# Metabolites identified in whole insects collected along the Waimea Supertransect, Oʻahu, Hawaii

Whole insects were collected along the Waimea Supertransect, a survey running from the upland Waimea valley down to the coral reefs of Waimea Bay on the north shore of Oʻahu. Soil, sediment, plants, corals and water were sampled along the same transect. The insects were extracted and analysed by untargeted reverse-phase liquid chromatography with tandem mass spectrometry, and compounds were named by matching their fragment spectra to reference libraries, so only a small share of the metabolome is covered.

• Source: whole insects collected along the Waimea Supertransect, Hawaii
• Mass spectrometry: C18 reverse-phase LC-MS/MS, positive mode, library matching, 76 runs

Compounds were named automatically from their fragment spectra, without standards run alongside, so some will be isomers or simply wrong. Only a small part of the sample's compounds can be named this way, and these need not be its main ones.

| molecule | runs seen in |
| --- | --- |
| Glycerophosphocholine | 34/76 |
| Phosphocholine | 27/76 |
| Arginine | 20/76 |
| CAR 2:0 | 18/76 |
| Pantothenic acid | 18/76 |
| N-Acetylglutamic acid | 12/76 |
| Uric acid | 12/76 |
| Methionine | 11/76 |
| Fructosyl-lysine | 6/76 |
| Glutamine | 5/76 |
| Asp-Phe | 4/76 |
| Biopterin | 4/76 |

Uric acid fits its role as the main nitrogenous waste of terrestrial insects, and biopterin belongs to the pteridines that insects use as cofactors and pigments. The choline head-group metabolites glycerophosphocholine and phosphocholine are the most widely detected compounds, together with amino acids and acetylcarnitine. The samples span unspecified insect taxa, so the list describes insects collectively rather than any one species.